Title: cysteine--tRNA ligase (NCU05642) in Neurospora crassa

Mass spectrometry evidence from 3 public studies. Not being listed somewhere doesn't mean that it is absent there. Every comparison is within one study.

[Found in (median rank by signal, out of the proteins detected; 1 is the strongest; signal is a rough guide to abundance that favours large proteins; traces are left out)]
mycelium — #210 of 3600 (1 study)
cultured cells — #330 of 3200 (2 studies)
conidia — #360 of 3600 (1 study)